# Sus scrofa CYB5B (Cytochrome b5 type B)

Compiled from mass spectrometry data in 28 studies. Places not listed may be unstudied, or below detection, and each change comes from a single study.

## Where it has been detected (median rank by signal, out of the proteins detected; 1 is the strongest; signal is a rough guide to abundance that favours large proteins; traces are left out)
* breast — rank 130 of 2200 (1 study)
* sperm — rank 120 of 1700 (1 study)
* pancreas — rank 440 of 6500 (2 studies, 380 to 490)
* pancreatic ductal organoids — rank 720 of 8300 (1 study)
* sperm — rank 420 of 1500 (2 studies, 400 to 430)
* anterior pituitary cells — rank 900 of 6400 (1 study)
* bladder urothelium — rank 290 of 490 (1 study)
* endometrium — rank 1000 of 5100 (1 study)
* oocytes — rank 610 of 1700 (1 study)
* granulosa cells — rank 970 of 3700 (2 studies, 310 to 1600)
* liver — rank 1000 of 3700 (2 studies, 870 to 1100)
* glomerulus — rank 610 of 1400 (1 study)
* kidney — rank 960 of 3300 (1 study)
* lung — rank 1200 of 4600 (1 study)
* IPEC-J2 cells (Sus scrofa with Salmonella enterica) — rank 860 of 2100 (1 study)
* heart left ventricle — rank 1300 of 3500 (1 study)
* peripheral blood mononuclear cells — rank 1200 of 2800 (1 study)
* cecum — rank 1300 of 3500 (1 study)
* proximal colon — rank 1300 of 3500 (1 study)
* lung lower lobe — rank 1300 of 3200 (1 study)
* caudate nucleus — rank 1700 of 5100 (1 study)
* lung upper lobe — rank 1400 of 2900 (1 study)
* right ventricle — rank 1900 of 5000 (1 study)
* distal colon — rank 1500 of 3200 (1 study)
* lung — rank 1800 of 4200 (2 studies, 1400 to 2200)
* right atrium — rank 2000 of 5200 (1 study)
* airway leukocytes — rank 1400 of 2400 (1 study)
* left atrium — rank 2100 of 5200 (1 study)
* left ventricle — rank 2100 of 5000 (1 study)
* ileum — rank 1800 of 3300 (1 study)
* jejunum — rank 2300 of 3500 (1 study)
* cerebral cortex — rank 3200 of 4600 (1 study)
* longissimus dorsi muscle — rank 3500 of 5100 (1 study)

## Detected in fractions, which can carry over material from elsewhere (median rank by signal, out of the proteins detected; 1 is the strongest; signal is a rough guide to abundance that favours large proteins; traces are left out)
* breast, decellularized extracellular matrix — rank 150 of 1300 (1 study)